## HLA-DQA1 HLA class II histocompatibility antigen, DQ alpha 1 chain in Homo sapiens

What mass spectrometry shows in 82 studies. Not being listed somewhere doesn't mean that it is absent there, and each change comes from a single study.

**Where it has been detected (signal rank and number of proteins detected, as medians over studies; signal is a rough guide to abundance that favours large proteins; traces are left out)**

- HMy2.C1R cells [no. 200 of 7700 (1 study)]
- iPSC-derived astrocytes (Homo sapiens with JC polyomavirus) [no. 480 of 7600 (1 study)]
- OSU-CLL cells [no. 250 of 840 (1 study)]
- monocyte-derived mature dendritic cells (Homo sapiens with Human alphaherpesvirus 2) [no. 540 of 3900 (1 study)]
- monocyte-derived mature dendritic cells [no. 540 of 3900 (1 study)]
- CD8+ CAR-T cells [no. 720 of 6400 (1 study)]
- mature monocyte-derived dendritic cells (Homo sapiens with human herpesvirus 2) [no. 580 of 3800 (1 study)]
- monocyte-derived mature dendritic cells (Homo sapiens with Human alphaherpesvirus 1) [no. 600 of 3900 (1 study)]
- mature monocyte-derived dendritic cells [no. 620 of 3800 (1 study)]
- bronchoalveolar lavage fluid [no. 710 of 4600 (1 study)]
- SD-1 cells [no. 800 of 5700 (1 study)]
- temporal artery [no. 750 of 4200 (1 study)]
- occipital artery [no. 840 of 4200 (1 study)]
- CD4+ CAR-T cells [no. 980 of 5100 (1 study)]
- mature monocyte-derived dendritic cells (Homo sapiens with human herpesvirus 1) [no. 850 of 3800 (1 study)]
- lung tumor [no. 1100 of 5300 (2 studies, 180 to 2000)]
- C1R cells [no. 750 of 2200 (1 study)]
- tonsil [no. 1300 of 5000 (1 study)]
- carotid atherosclerotic plaque [no. 1200 of 4400 (1 study)]
- thoracic aorta [no. 1600 of 6800 (1 study)]
- chronic lymphocytic leukemia cells [no. 1300 of 3800 (3 studies, 1200 to 2500)]
- RC-K8 cells [no. 2100 of 7800 (1 study)]
- pancreatic tumor [no. 2200 of 7600 (1 study)]
- macrophages [no. 1600 of 3600 (2 studies, 920 to 2300)]
- thyroid gland [no. 1700 of 4000 (1 study)]
- carotid artery [no. 1400 of 2200 (1 study)]
- B cells [no. 2300 of 4900 (2 studies, 1900 to 2700)]
- subcutaneous adipose tissue [no. 2100 of 3900 (1 study)]
- monocytes [no. 1900 of 3200 (1 study)]
- mitral valve [no. 1900 of 3000 (1 study)]
- JJN-3 cells [no. 3200 of 8400 (1 study)]
- T cells [no. 2300 of 4200 (2 studies, 980 to 3600)]
- breast tumor [no. 2900 of 6700 (1 study)]
- skin [no. 2800 of 5200 (1 study)]
- peripheral blood mononuclear cells [no. 3000 of 6100 (4 studies, 1400 to 4100)]
- colon mucosa [no. 2600 of 4200 (1 study)]
- vertebra [no. 3000 of 5700 (1 study)]
- monocyte-derived macrophages [no. 3100 of 5700 (3 studies, 380 to 3200)]
- colorectal tumor [no. 4200 of 10000 (1 study)]
- craniopharyngioma [no. 3100 of 5300 (1 study)]
- melanoma [no. 3400 of 6100 (2 studies, 2200 to 4500)]
- A375R cells [no. 3300 of 5600 (1 study)]
- liver [no. 3800 of 7500 (2 studies, 2900 to 4800)]
- Burkitt lymphoma tumor [no. 3100 of 4900 (1 study)]
- synovial membrane [no. 3900 of 7000 (1 study)]
- heart left ventricle [no. 3700 of 5500 (1 study)]
- head and neck squamous cell carcinoma tumor [no. 4800 of 9200 (1 study)]
- mobilized peripheral blood CD34+ cells [no. 4600 of 8300 (1 study)]
- jejunal mucosa [no. 4100 of 6400 (1 study)]
- A375 cells [no. 4700 of 8000 (5 studies, 2500 to 5500)]
- Ramos cells [no. 4600 of 6800 (1 study)]
- lung [no. 5500 of 8800 (3 studies, 2000 to 6000)]

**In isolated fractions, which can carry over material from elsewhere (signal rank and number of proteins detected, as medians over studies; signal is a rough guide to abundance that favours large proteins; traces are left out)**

- ARH-77 cells, cell surface [no. 30 of 2500 (1 study)]
- BJAB cells, cell surface [no. 44 of 940 (1 study)]
- lung, extracellular vesicles [no. 73 of 1800 (1 study)]
- B cells, cell surface (Homo sapiens with Human gammaherpesvirus 4) [no. 44 of 410 (1 study)]
- B cells, cell surface [no. 64 of 380 (1 study)]
- C91/PL cells, virions (Homo sapiens with Human T-lymphotropic virus 1) [no. 220 of 2100 (1 study)]
- AMO-1 cells, cell surface [no. 380 of 3400 (1 study)]
- CD4+ T cells, extracellular vesicles [no. 250 of 1000 (1 study)]

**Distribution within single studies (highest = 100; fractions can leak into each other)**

- CCRF-SB cells 100, TMD5 cells 73, KOPN-8 cells 56, MN-60 cells 54, down to A3 cells 3
- stromal vascular fraction 100, white adipose tissue 30

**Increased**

- human A375 melanoma cells; CR-1-31-B (10 nM, 36 h) vs DMSO: 6× (n=4)
- BRAF-inhibitor-resistant human A375R melanoma cells selected with PLX4032; CR-1-31-B (10 nM, 36 h) vs DMSO: 2.6× (n=4)
- BRAF-inhibitor-resistant human A375R melanoma cells selected with PLX4032 vs human A375 melanoma cells; BRAF-inhibitor-resistant A375R vs parental A375, both DMSO-treated: 3.2× (n=4)
- primary B cells isolated from human peripheral blood and cultured; EBV infection (2 days) vs uninfected: 1.3× (n=3)
- high-abundance-protein-depleted serum from adult humans; COVID-19 patients vs healthy controls: 1.7× (n=7)
- primary chronic lymphocytic leukemia B cells from peripheral blood of patients, cultured ex vivo; 12 h after BCR stimulation vs before stimulation: 2.3× (n=6)
- primary chronic lymphocytic leukemia B cells from peripheral blood of patients, cultured ex vivo; 24 h after BCR stimulation vs before stimulation: 2.7× (n=6)
- primary chronic lymphocytic leukemia B cells from peripheral blood of patients, cultured ex vivo; 48 h after BCR stimulation vs before stimulation: 2.1× (n=6)
- primary chronic lymphocytic leukemia B cells from peripheral blood of patients, cultured ex vivo; 96 h after BCR stimulation vs before stimulation: 5.4× (n=6)
- macrophages differentiated from human induced pluripotent stem cells; IFNγ plus LPS (48 h) vs untreated: quantified only in M1 IFNγ+LPS (n=3)
- macrophages differentiated from human induced pluripotent stem cells; IFNγ plus LPS vs IL-4 (48 h): quantified only in M1 IFNγ+LPS (n=3)
- human JMSU1 bladder cancer cells; erdafitinib-resistant vs parental: quantified only in resistant (n=3)
- human K029A melanoma cells; chronic BRAF-inhibitor resistant vs parental, both DMSO-treated: 33× (n=3)
- formalin-fixed paraffin-embedded liver tissue from patients with hepatocellular carcinoma; lymphocyte-rich hepatocellular carcinoma vs adjacent normal tissue: 3.7× (n=13)
- liver tissue of adults; autoimmune hepatitis vs metabolic dysfunction-associated steatotic liver disease: 1.9× (n=15)
- human OCI-Ly8 diffuse large B cell lymphoma cells; DOT1L inhibitor plus EZH2 inhibitor vs DMSO: 3.7× (n=4)
- human RC-K8 lymphoma cell clones; ZNF217 knockout vs wild type: 1.5× (n=4)
- human SU-DHL-6 diffuse large B cell lymphoma cells; DOT1L inhibitor plus EZH2 inhibitor vs DMSO: 1.9× (n=4)

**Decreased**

- human A375 melanoma cells; riboflavin-deficient vs 1 µM riboflavin medium, 96 h: 2.9× (n=5)
- human A375 melanoma cells; riboflavin-deficient vs 1 µM riboflavin medium, 144 h: 1.9× (n=5)
- colon tissue from colorectal cancer patients; colorectal cancer tumor vs adjacent normal tissue: 1.9× (n=45)
- human iPSC-derived cardiomyocytes; day 60 vs day 5 of maturation, wild type: quantified only in WT day 5 (n=3)
- early-stage non-small cell lung cancer tumours; squamous cell carcinoma vs adenocarcinoma: 1.3× (n=32)
- human monocyte-derived macrophages; metformin vs no metformin, both with IFN-gamma: 1.6× (n=8)

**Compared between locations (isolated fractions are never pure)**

- Homo sapiens CD4+ T cells; nucleus vs cytosol, resting cells: 2.3× higher (n=3)
- Homo sapiens CD4+ T cells; membrane/organelle fraction vs cytosol, resting cells: 2.2× higher (n=3)
- Homo sapiens; whole adipose tissue vs stromal vascular fraction: 3.3× lower (n=7)